## Proteome of human LNCaP prostate cancer cells (rows 1–365 of 6570)

LNCaP is an androgen-responsive human prostate adenocarcinoma line derived from a lymph node metastasis. It expresses the androgen receptor. Whole-cell lysates of cells grown in minimum essential medium with fetal bovine serum were analysed by data-independent label-free mass spectrometry.

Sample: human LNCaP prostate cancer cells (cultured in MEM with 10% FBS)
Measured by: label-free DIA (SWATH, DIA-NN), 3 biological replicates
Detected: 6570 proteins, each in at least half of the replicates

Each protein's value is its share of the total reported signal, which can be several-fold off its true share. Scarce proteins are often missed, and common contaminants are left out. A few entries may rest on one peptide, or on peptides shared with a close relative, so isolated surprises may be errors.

gene_name,protein_id,amount (ppm)
GAPDH,P04406,11000
YWHAE,P62258,9200
HSPE1,P61604,8600
NME1,P15531,6600
HSPD1,P10809,6400
TUBB4B,P68371,6000
MIF,P14174,5900
ENO1,P06733,5800
HSP90AA1,P07900,5700
ACTB/ACTG1,P60709,5700
TUBA4A,P68366,5100
LDHA,P00338,4900
H2BC12/H2BC12L/H2BC5/…,O60814,4600
NPM1,P06748,4600
NME2,P22392,4400
PRDX2,P32119,4300
HSP90AB1,P08238,4200
TUBA1C,Q9BQE3,4100
SLC25A5,P05141,4100
TPI1,P60174,4000
CKB,P12277,3900
PARK7,Q99497,3900
PFN1,P07737,3800
ATP5F1A,P25705,3800
PPIA,P62937,3700
PRDX6,P30041,3700
RAN,P62826,3700
PRDX1,Q06830,3400
RPS27A,P62979,3400
H2AC21,Q8IUE6,3400
MDH2,P40926,3300
PGK1,P00558,3300
LDHB,P07195,3200
ATP5F1B,P06576,3200
KRT8,P05787,3200
PPIB,P23284,3200
H1-2,P16403,3100
ALDOA,P04075,3000
PEBP1,P30086,2900
TALDO1,P37837,2900
HSPA8,P11142,2900
HSP90B1,P14625,2900
CFL1,P23528,2800
PKM,P14618,2800
GPI,P06744,2800
H4C1,P62805,2800
SORD,Q00796,2700
YWHAZ,P63104,2600
IDH1,O75874,2500
CS,O75390,2500
CKMT1A,P12532,2500
TUBB,P07437,2500
HNRNPK,P61978,2500
NCL,P19338,2400
EEF1A1P5,Q5VTE0,2400
YWHAG,P61981,2400
RPS13,P62277,2400
EEF2,P13639,2300
VDAC1,P21796,2200
MAOA,P21397,2200
PHGDH,O43175,2200
PRDX3,P30048,2100
CYCS,P99999,2100
NADK2,Q4G0N4,2000
SLC25A3,Q00325,2000
ARF1,P84077,2000
EEF1G,P26641,2000
HSPA5,P11021,2000
PRDX5,P30044,2000
EIF4A1,P60842,2000
RPS9,P46781,1900
RPS3,P23396,1900
ACTA1,P68133,1900
SET,Q01105,1900
HINT1,P49773,1900
SHMT2,P34897,1900
RPL27A,P46776,1900
RPS4X,P62701,1800
PHB1,P35232,1800
HSPA9,P38646,1800
H3-3A,P84243,1700
NONO,Q15233,1700
PGAM1,P18669,1700
DDT,P30046,1700
RPS25,P62851,1700
ECH1,Q13011,1600
PDIA3,P30101,1600
P4HB,P07237,1600
RPS15A,P62244,1600
PHB2,Q99623,1600
GOT2,P00505,1600
RPS16,P62249,1500
ARG2,P78540,1500
RPSA,P08865,1500
MT-CO2,P00403,1500
PTMA,P06454,1500
HNRNPU,Q00839,1400
LONP1,P36776,1400
RPL9,P32969,1400
ANP32A,P39687,1400
RPS19,P39019,1400
ETFB,P38117,1400
VDAC2,P45880,1400
CNDP2,Q96KP4,1400
ALDOC,P09972,1400
XRCC5,P13010,1400
H2AC11/H2AC7/H2AC20/…,P0C0S8,1400
DCXR,Q7Z4W1,1300
AK2,P54819,1300
RPLP0,P05388,1300
ETFA,P13804,1300
KRT18,P05783,1300
RAB4A,P20338,1300
UBE2N,P61088,1300
RPL4,P36578,1300
RPL13,P26373,1300
RPL13A,P40429,1300
AHCY,P23526,1300
RPS8,P62241,1300
CLTC,Q00610,1200
HSD17B10,Q99714,1200
APRT,P07741,1200
RPL10A,P62906,1200
ATP5PO,P48047,1200
HNRNPA1,P09651,1200
RPS6,P62753,1200
RPL12,P30050,1200
RPS3A,P61247,1200
CALR,P27797,1200
SLC25A6,P12236,1200
RPL34,P49207,1200
RPS11,P62280,1200
PCBP2,Q15366,1200
PAICS,P22234,1200
H1-5,P16401,1200
PA2G4,Q9UQ80,1100
SCP2,P22307,1100
TXNDC17,Q9BRA2,1100
TXN,P10599,1100
HNRNPF,P52597,1100
XRCC6,P12956,1100
ATP1A1,P05023,1100
ANP32B,Q92688,1100
ZNF324/ZNF324B,O75467,1100
TKT,P29401,1100
ATP5MG,O75964,1100
HNRNPD,Q14103,1100
SLC25A11,Q02978,1100
EIF5A,P63241,1100
RPS18,P62269,1100
ANXA5,P08758,1100
RPL7,P18124,1100
TUFM,P49411,1100
PCK2,Q16822,1100
IMPDH2,P12268,1000
RPL27,P61353,1000
FTH1,P02794,1000
RPS26,P62854,1000
CANX,P27824,1000
RPL26,P61254,1000
LAMP2,P13473,1000
GEMIN4,P57678,1000
SRSF6,Q13247,1000
DLST,P36957,1000
COX4I1,P13073,1000
SNRPB,P14678,1000
TBCA,O75347,1000
NUTF2,P61970,1000
BLVRB,P30043,1000
RPL35A,P18077,990
RPL23,P62829,990
PSMA1,P25786,990
PGD,P52209,990
AARS1,P49588,990
RPL6,Q02878,990
RACK1,P63244,980
CCT8,P50990,970
TRIM28,Q13263,960
FASN,P49327,960
EEF1D,P29692,960
VCP,P55072,960
MDH1,P40925,960
RPL35,P42766,950
EEF1B2,P24534,950
SUB1,P53999,950
ALDH6A1,Q02252,940
GLUD1,P00367,940
PPA2,Q9H2U2,940
RPL15,P61313,940
NAXE,Q8NCW5,930
ECHS1,P30084,930
RPL7A,P62424,930
ECI1,P42126,930
ACLY,P53396,920
GDI2,P50395,920
CTSD,P07339,920
RAB14,P61106,920
RPS14,P62263,920
PSAT1,Q9Y617,910
RPL28,P46779,910
UBA1,P22314,910
RPL18,Q07020,900
TRAP1,Q12931,890
SSB,P05455,890
SLC25A10,Q9UBX3,890
RPS2,P15880,890
ATP5F1C,P36542,890
CBLN4,Q9NTU7,880
ACAT1,P24752,880
FAM162A,Q96A26,880
RPL24,P83731,880
RPL8,P62917,880
PPA1,Q15181,880
CSE1L,P55060,870
SELENBP1,Q13228,870
DDX39B,Q13838,860
FH,P07954,860
RPS28,P62857,860
RPS10,P46783,860
HMGB1,P09429,860
STIP1,P31948,850
CSTB,P04080,850
HNRNPA0,Q13151,850
GSR,P00390,850
ATP5F1D,P30049,850
APMAP,Q9HDC9,840
TAGLN2,P37802,840
DLD,P09622,830
ILF2,Q12905,830
PTBP1,P26599,820
IDH2,P48735,820
HSPA1A/HSPA1B,P0DMV8,820
ATIC,P31939,810
RPL19,P84098,810
SRSF2,Q01130,810
MTCH2,Q9Y6C9,810
RPS7,P62081,810
HNRNPM,P52272,800
SRSF3,P84103,800
ARF4,P18085,800
RPS12,P25398,800
SRP9,P49458,800
COX5B,P10606,800
CCT3,P49368,790
GDPGP1,Q6ZNW5,790
FKBP4,Q02790,790
GLO1,Q04760,780
PYCR1,P32322,780
PCNA,P12004,780
RPL11,P62913,780
RAB5B,P61020,770
HSD17B4,P51659,770
OXCT1,P55809,770
MTHFD1,P11586,760
SNRPD3,P62318,760
RPL31,P62899,760
RPL22L1,Q6P5R6,760
ALDH9A1,P49189,750
RPL17,P18621,750
DHRS7,Q9Y394,750
FAU,P62861,750
ST13,P50502,740
RPL10,P27635,740
PABPC1,P11940,730
NASP,P49321,730
DDX5,P17844,730
SNRPE,P62304,730
CCT7,Q99832,730
LAMP1,P11279,730
RPL5,P46777,730
PCBD1,P61457,730
FBL,P22087,720
AK4,P27144,720
PSMA7,O14818,720
HADH,Q16836,720
GGCT,O75223,720
ERGIC1,Q969X5,720
MYH9,P35579,720
HNRNPA2B1,P22626,710
RPL3,P39023,710
C1QBP,Q07021,710
PCBP1,Q15365,710
SUMO2,P61956,710
SOD1,P00441,710
GANAB,Q14697,700
CCZ1B/CCZ1,P86790,690
COMT,P21964,690
CLIC1,O00299,690
KATNAL2,Q8IYT4,690
RPL14,P50914,680
RPL21,P46778,680
RBBP7,Q16576,680
KRT19,P08727,680
USP14,P54578,680
RHOA,P61586,670
PSMA4,P25789,670
ACADVL,P49748,670
HSPB1,P04792,660
PSME3,P61289,660
RPLP2,P05387,650
LRPPRC,P42704,650
MGST1,P10620,650
PSME1,Q06323,640
HK1,P19367,640
SYNCRIP,O60506,630
PRKDC,P78527,630
RDH11,Q8TC12,630
RPL23A,P62750,630
ATP5PB,P24539,630
YWHAB,P31946,630
HADHB,P55084,620
UBE2I,P63279,620
RPL39/RPL39P5,P62891,610
ILF3,Q12906,610
SND1,Q7KZF4,610
CPNE3,O75131,610
CYB5A,P00167,610
TARS1,P26639,610
DLAT,P10515,610
CCT2,P78371,600
UAP1,Q16222,600
SRM,P19623,600
RAB7A,P51149,600
HNRNPC,P07910,600
PDHB,P11177,600
CDK1,P06493,590
LRRC59,Q96AG4,590
TMED10,P49755,590
RPS20,P60866,590
RAB11B,Q15907,590
CTNNB1,P35222,590
RPL18A,Q02543,590
RAC1,P63000,580
CYC1,P08574,580
SNU13,P55769,580
EIF2S3,P41091,580
MT-ATP6,P00846,580
RPS17,P08708,580
AKR1E2,Q96JD6,580
SNRPD1,P62314,580
SAR1A,Q9NR31,580
ACSL3,O95573,570
ATP1B1,P05026,570
HSPA4,P34932,570
PYGB,P11216,570
FEN1,P39748,570
PSMA3,P25788,570
SFPQ,P23246,570
GOT1,P17174,570
CMBL,Q96DG6,560
PARP1,P09874,560
RPN1,P04843,550
EIF6,P56537,550
SLC25A1,P53007,550
ARHGDIA,P52565,550
LMAN2,Q12907,550
EIF3L,Q9Y262,540
COX6C,P09669,540
PRMT1,Q99873,540
YBX1,P67809,540
KHSRP,Q92945,540
ACTN4,O43707,540
UBE2V2,Q15819,540
ACO2,Q99798,530
CCT4,P50991,530

Mitochondrial chaperones HSPE1 and HSPD1 are near the top, along with glycolytic enzymes and nucleoside diphosphate kinases. Sorbitol dehydrogenase and keratin 8 are among the most abundant proteins, fitting a luminal-type prostate epithelial cell.